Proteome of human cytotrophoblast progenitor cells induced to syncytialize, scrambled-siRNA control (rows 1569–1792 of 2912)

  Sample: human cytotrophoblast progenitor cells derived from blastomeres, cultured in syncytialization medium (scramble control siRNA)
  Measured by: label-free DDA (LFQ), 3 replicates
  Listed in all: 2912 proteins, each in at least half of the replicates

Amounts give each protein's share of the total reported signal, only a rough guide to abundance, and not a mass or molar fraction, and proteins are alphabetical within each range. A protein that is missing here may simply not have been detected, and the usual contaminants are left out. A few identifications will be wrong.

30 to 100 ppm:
  ATP-binding cassette sub-family F member 1 (ABCF1) [Q8NE71]
  Medium-chain specific acyl-CoA dehydrogenase, mitochondrial (ACADM) [P11310]
  Acyl-coenzyme A thioesterase 9, mitochondrial (ACOT9) [Q9Y305]
  Actin-like protein 6A (ACTL6A) [O96019]
  Double-stranded RNA-specific adenosine deaminase (ADAR) [P55265]
  Adenylosuccinate lyase (ADSL) [P30566]
  Arf-GAP domain and FG repeat-containing protein 1 (AGFG1) [P52594]
  Chitobiosyldiphosphodolichol beta-mannosyltransferase (ALG1) [Q9BT22]
  Acidic leucine-rich nuclear phosphoprotein 32 family member E (ANP32E) [Q9BTT0]
  Aminopeptidase N (ANPEP) [P15144]
  AP-3 complex subunit sigma-1 (AP3S1) [Q92572]
  Apolipoprotein L2 (APOL2) [Q9BQE5]
  Arylsulfatase A (ARSA) [P15289]
  Argininosuccinate lyase (ASL) [P04424]
  Endoplasmic reticulum transmembrane helix translocase (ATP13A1) [Q9HD20]
  Plasma membrane calcium-transporting ATPase 1 (ATP2B1) [P20020]
  Ataxin-2-like protein (ATXN2L) [Q8WWM7]
  3'(2'),5'-bisphosphate nucleotidase 1 (BPNT1) [O95861]
  Lys-63-specific deubiquitinase BRCC36 (BRCC3) [P46736]
  Ester hydrolase C11orf54 (C11orf54) [Q9H0W9]
  UPF0696 protein C11orf68 (C11orf68) [Q9H3H3]
  Caspase-1 (CASP1) [P29466]
  CD276 antigen (CD276) [Q5ZPR3]
  CDP-diacylglycerol--inositol 3-phosphatidyltransferase (CDIPT) [O14735]
  Chitinase domain-containing protein 1 (CHID1) [Q9BWS9]
  Cysteine and histidine-rich domain-containing protein 1 (CHORDC1) [Q9UHD1]
  Clathrin interactor 1 (CLINT1) [Q14677]
  CAP-Gly domain-containing linker protein 1 (CLIP1) [P30622]
  Carboxymethylenebutenolidase homolog (CMBL) [Q96DG6]
  Coatomer subunit gamma-2 (COPG2) [Q9UBF2]
  COP9 signalosome complex subunit 8 (COPS8) [Q99627]
  Oxygen-dependent coproporphyrinogen-III oxidase, mitochondrial (CPOX) [P36551]
  Cleavage and polyadenylation specificity factor subunit 6 (CPSF6) [Q16630]
  C-terminal-binding protein 1 (CTBP1) [Q13363]
  Cullin-2 (CUL2) [Q13617]
  Protein CutA (CUTA) [O60888]
  Cytoplasmic FMR1-interacting protein 1 (CYFIP1) [Q7L576]
  CYFIP-related Rac1 interactor B (CYRIB) [Q9NUQ9]
  Death-associated protein kinase 3 (DAPK3) [O43293]
  Deoxycytidylate deaminase (DCTD) [P32321]
  Probable ATP-dependent RNA helicase DDX23 (DDX23) [Q9BUQ8]
  Short-chain dehydrogenase/reductase 3 (DHRS3) [O75911]
  DnaJ homolog subfamily C member 10 (DNAJC10) [Q8IXB1]
  DnaJ homolog subfamily C member 8 (DNAJC8) [O75937]
  Dipeptidyl peptidase 2 (DPP7) [Q9UHL4]
  Cytoplasmic dynein 1 light intermediate chain 1 (DYNC1LI1) [Q9Y6G9]
  Dynein light chain 1, cytoplasmic (DYNLL1/DYNLL2) [P63167]
  Proteasome adapter and scaffold protein ECM29 (ECPAS) [Q5VYK3]
  Eukaryotic initiation factor 4A-III (EIF4A3) [P38919]
  ER membrane protein complex subunit 2 (EMC2) [Q15006]
  Extended synaptotagmin-2 (ESYT2) [A0FGR8]
  Oxaloacetate tautomerase FAHD1, mitochondrial (FAHD1) [Q6P587]
  Constitutive coactivator of PPAR-gamma-like protein 1 (FAM120A) [Q9NZB2]
  Fibulin-1 (FBLN1) [P23142]
  Peptidyl-prolyl cis-trans isomerase FKBP8 (FKBP8) [Q14318]
  Protein farnesyltransferase/geranylgeranyltransferase type-1 subunit alpha (FNTA) [P49354]
  Frizzled-7 (FZD7) [O75084]
  Galactose mutarotase (GALM) [Q96C23]
  Guanidinoacetate N-methyltransferase (GAMT) [Q14353]
  Glutamine amidotransferase-like class 1 domain-containing protein 1 (GATD1) [Q8NB37]
  Lysosomal acid glucosylceramidase (GBA1) [P04062]
  Golgi-specific brefeldin A-resistance guanine nucleotide exchange factor 1 (GBF1) [Q92538]
  Guanylate-binding protein 2 (GBP2) [P32456]
  Glutamate--cysteine ligase regulatory subunit (GCLM) [P48507]
  GDP-L-fucose synthase (GFUS) [Q13630]
  Gamma-glutamylcyclotransferase (GGCT) [O75223]
  Mannose-1-phosphate guanylyltransferase regulatory subunit alpha (GMPPA) [Q96IJ6]
  Guanine nucleotide-binding protein-like 1 (GNL1) [P36915]
  Glucosamine 6-phosphate N-acetyltransferase (GNPNAT1) [Q96EK6]
  Growth factor receptor-bound protein 2 (GRB2) [P62993]
  GRIP1-associated protein 1 (GRIPAP1) [Q4V328]
  Haloacid dehalogenase-like hydrolase domain-containing protein 2 (HDHD2) [Q9H0R4]
  Hepatocyte growth factor-regulated tyrosine kinase substrate (HGS) [O14964]
  HLA class I histocompatibility antigen, C alpha chain (HLA-C) [P10321]
  Hydroxymethylglutaryl-CoA lyase, mitochondrial (HMGCL) [P35914]
  Heme oxygenase 2 (HMOX2) [P30519]
  Isocitrate dehydrogenase [NAD] subunit gamma, mitochondrial (IDH3G) [P51553]
  Intraflagellar transport protein 25 homolog (IFT25) [Q9Y547]
  Cation-independent mannose-6-phosphate receptor (IGF2R) [P11717]
  Insulin (INS/INS-IGF2) [P01308]
  Integrin alpha-11 (ITGA11) [Q9UKX5]
  Inositol 1,4,5-trisphosphate-gated calcium channel ITPR1 (ITPR1) [Q14643]
  Isovaleryl-CoA dehydrogenase, mitochondrial (IVD) [P26440]
  Importin subunit alpha-4 (KPNA3) [O00505]
  Kynurenine--oxoglutarate transaminase 3 (KYAT3) [Q6YP21]
  Delta(14)-sterol reductase LBR (LBR) [Q14739]
  Lysyl oxidase homolog 2 (LOXL2) [Q9Y4K0]
  Protein LSM12 (LSM12) [Q3MHD2]
  U6 snRNA-associated Sm-like protein LSm2 (LSM2) [Q9Y333]
  Acyl-protein thioesterase 1 (LYPLA1) [O75608]
  Core histone macro-H2A.1 (MACROH2A1) [O75367]
  Protein mago nashi homolog (MAGOH/MAGOHB) [P61326]
  Lysosomal alpha-mannosidase (MAN2B1) [O00754]
  Mitogen-activated protein kinase 3 (MAPK3) [P27361]
  Microtubule-associated protein RP/EB family member 2 (MAPRE2) [Q15555]
  Methionine adenosyltransferase 2 subunit beta (MAT2B) [Q9NZL9]
  Mitochondrial antiviral-signaling protein (MAVS) [Q7Z434]
  Methionine aminopeptidase 1 (METAP1) [P53582]
  [F-actin]-monooxygenase MICAL1 (MICAL1) [Q8TDZ2]
  MICOS complex subunit MIC13 (MICOS13) [Q5XKP0]
  Multiple inositol polyphosphate phosphatase 1 (MINPP1) [Q9UNW1]
  MOB kinase activator 1B (MOB1B/MOB1A) [Q7L9L4]
  Large ribosomal subunit protein mL45 (MRPL45) [Q9BRJ2]
  NADH-ubiquinone oxidoreductase chain 1 (MT-ND1) [P03886]
  NADH-ubiquinone oxidoreductase chain 5 (MT-ND5) [P03915]
  Mitochondrial carrier homolog 1 (MTCH1) [Q9NZJ7]
  Metaxin-2 (MTX2) [O75431]
  Mevalonate kinase (MVK) [Q03426]
  MYG1 exonuclease (MYG1) [Q9HB07]
  Unconventional myosin-Ib (MYO1B) [O43795]
  N-alpha-acetyltransferase 15, NatA auxiliary subunit (NAA15) [Q9BXJ9]
  NAD kinase 2, mitochondrial (NADK2) [Q4G0N4]
  Alpha-N-acetylgalactosaminidase (NAGA) [P17050]
  Alpha-N-acetylglucosaminidase (NAGLU) [P54802]
  Alpha-soluble NSF attachment protein (NAPA) [P54920]
  Nuclear autoantigenic sperm protein (NASP) [P49321]
  Probable N-acetyltransferase 14 (NAT14) [Q8WUY8]
  NAD(P)H-hydrate epimerase (NAXE) [Q8NCW5]
  NADH dehydrogenase [ubiquinone] 1 alpha subcomplex subunit 13 (NDUFA13) [Q9P0J0]
  NADH dehydrogenase [ubiquinone] iron-sulfur protein 6, mitochondrial (NDUFS6) [O75380]
  NADH dehydrogenase [ubiquinone] flavoprotein 3, mitochondrial (NDUFV3) [P56181]
  Nuclear factor NF-kappa-B p105 subunit (NFKB1) [P19838]
  Cysteine desulfurase (NFS1) [Q9Y697]
  Protein NipSnap homolog 3A (NIPSNAP3A) [Q9UFN0]
  Nucleoside diphosphate kinase 3 (NME3) [Q13232]
  Nucleoplasmin-3 (NPM3) [O75607]
  GTPase NRas (NRAS/HRAS) [P01111]
  Nardilysin (NRDC) [O43847]
  Cytosolic purine 5'-nucleotidase (NT5C2) [P49902]
  Cancer-related nucleoside-triphosphatase (NTPCR) [Q9BSD7]
  NudC domain-containing protein 1 (NUDCD1) [Q96RS6]
  Cleavage and polyadenylation specificity factor subunit 5 (NUDT21) [O43809]
  Nuclear pore complex protein Nup155 (NUP155) [O75694]
  Nuclear pore glycoprotein p62 (NUP62) [P37198]
  2-oxoglutarate dehydrogenase complex component E1 (OGDH) [Q02218]
  Optineurin (OPTN) [Q96CV9]
  Oxysterol-binding protein-related protein 8 (OSBPL8) [Q9BZF1]
  Osteoclast-stimulating factor 1 (OSTF1) [Q92882]
  Bifunctional 3'-phosphoadenosine 5'-phosphosulfate synthase 1 (PAPSS1) [O43252]
  Proline-, glutamic acid- and leucine-rich protein 1 (PELP1) [Q8IZL8]
  Xaa-Pro dipeptidase (PEPD) [P12955]
  Peptidyl-prolyl cis-trans isomerase NIMA-interacting 4 (PIN4) [Q9Y237]
  Phosphatidylinositol 5-phosphate 4-kinase type-2 alpha (PIP4K2A) [P48426]
  Phospholipase A-2-activating protein (PLAA) [Q9Y263]
  Pyridoxal phosphate homeostasis protein (PLPBP) [O94903]
  Phosphomannomutase 2 (PMM2) [O15305]
  Mitochondrial-processing peptidase subunit alpha (PMPCA) [Q10713]
  Protein O-glucosyltransferase 2 (POGLUT2) [Q6UW63]
  Serum paraoxonase/arylesterase 2 (PON2) [Q15165]
  Periostin (POSTN) [Q15063]
  Liprin-beta-1 (PPFIBP1) [Q86W92]
  Major prion protein (PRNP) [P04156]
  U4/U6 small nuclear ribonucleoprotein Prp31 (PRPF31) [Q8WWY3]
  Proteasome subunit beta type-10 (PSMB10) [P40306]
  Paraspeckle component 1 (PSPC1) [Q8WXF1]
  Prostaglandin E synthase 2 (PTGES2) [Q9H7Z7]
  Transcriptional activator protein Pur-alpha (PURA) [Q00577]
  Ras-related protein Rab-18 (RAB18) [Q9NP72]
  Ras-related protein Rab-27B (RAB27B) [O00194]
  DNA repair protein RAD50 (RAD50) [Q92878]
  E3 SUMO-protein ligase RanBP2 (RANBP2) [P49792]
  Rap1 GTPase-GDP dissociation stimulator 1 (RAP1GDS1) [P52306]
  Protein RCC2 (RCC2) [Q9P258]
  Transcription factor p65 (RELA) [Q04206]
  Raftlin (RFTN1) [Q14699]
  Replication protein A 70 kDa DNA-binding subunit (RPA1) [P27694]
  Ribosomal protein S6 kinase alpha-3 (RPS6KA3) [P51812]
  Ras-related GTP-binding protein A (RRAGA/RRAGB) [Q7L523]
  Ribosomal L1 domain-containing protein 1 (RSL1D1) [O76021]
  RNA 3'-terminal phosphate cyclase (RTCA) [O00442]
  Phosphatidylinositol-3-phosphatase SAC1 (SACM1L) [Q9NTJ5]
  Spliceosome associated factor 3, U4/U6 recycling protein (SART3) [Q15020]
  Stearoyl-CoA desaturase (SCD) [O00767]
  Stromal cell-derived factor 2-like protein 1 (SDF2L1) [Q9HCN8]
  Protein sel-1 homolog 1 (SEL1L) [Q9UBV2]
  Plasminogen activator inhibitor 1 (SERPINE1) [P05121]
  Splicing factor 3A subunit 2 (SF3A2) [Q15428]
  Sigma non-opioid intracellular receptor 1 (SIGMAR1) [Q99720]
  Cyclic GMP-AMP phosphodiesterase SMPDL3A (SMPDL3A) [Q92484]
  Spermine synthase (SMS) [P52788]
  WD40 repeat-containing protein SMU1 (SMU1) [Q2TAY7]
  Synaptosomal-associated protein 23 (SNAP23) [O00161]
  Sorting nexin-17 (SNX17) [Q15036]
  C-Jun-amino-terminal kinase-interacting protein 4 (SPAG9) [O60271]
  SPATS2-like protein (SPATS2L) [Q9NUQ6]
  Squalene monooxygenase (SQLE) [Q14534]
  Sorcin (SRI) [P30626]
  Signal recognition particle subunit SRP68 (SRP68) [Q9UHB9]
  Serine racemase (SRR) [Q9GZT4]
  Serine/arginine-rich splicing factor 9 (SRSF9) [Q13242]
  Double-stranded RNA-binding protein Staufen homolog 1 (STAU1) [O95793]
  Stimulator of interferon genes protein (STING1) [Q86WV6]
  Serine/threonine-protein kinase 24 (STK24) [Q9Y6E0]
  Serine/threonine-protein kinase 26 (STK26) [Q9P289]
  Small ubiquitin-related modifier 1 (SUMO1/SUMO1P1) [P63165]
  Antigen peptide transporter 2 (TAP2) [Q03519]
  TBC1 domain family member 13 (TBC1D13) [Q9NVG8]
  TBC1 domain family member 9B (TBC1D9B) [Q66K14]
  Transcription elongation factor A protein 1 (TCEA1) [P23193]
  V-type proton ATPase 116 kDa subunit a 3 (TCIRG1) [Q13488]
  Thimet oligopeptidase (THOP1) [P52888]
  Metalloproteinase inhibitor 1 (TIMP1) [P01033]
  Metalloproteinase inhibitor 3 (TIMP3) [P35625]
  Talin-2 (TLN2) [Q9Y4G6]
  Calcium load-activated calcium channel (TMCO1) [Q9UM00]
  Transmembrane protein 126A (TMEM126A) [Q9H061]
  Transmembrane protein 87B (TMEM87B) [Q96K49]
  Sigma intracellular receptor 2 (TMEM97) [Q5BJF2]
  Transportin-3 (TNPO3) [Q9Y5L0]
  Thyroid receptor-interacting protein 6 (TRIP6) [Q15654]
  Elongation factor Ts, mitochondrial (TSFM) [P43897]
  Translocator protein (TSPO) [P30536]
  NEDD8-activating enzyme E1 catalytic subunit (UBA3) [Q8TBC4]
  Ubiquitin-like modifier-activating enzyme 5 (UBA5) [Q9GZZ9]
  Ubiquitin-like modifier-activating enzyme 7 (UBA7) [P41226]
  Ubiquitin-conjugating enzyme E2 H (UBE2H) [P62256]
  Ubiquitin-conjugating enzyme E2 Z (UBE2Z) [Q9H832]
  UBX domain-containing protein 1 (UBXN1) [Q04323]
  E3 UFM1-protein ligase 1 (UFL1) [O94874]
  Regulator of nonsense transcripts 1 (UPF1) [Q92900]
  Wolframin (WFS1) [O76024]
  5'-3' exoribonuclease 2 (XRN2) [Q9H0D6]
  Zinc finger CCCH-type antiviral protein 1 (ZC3HAV1) [Q7Z2W4]
  BUB3-interacting and GLEBS motif-containing protein ZNF207 (ZNF207) [O43670]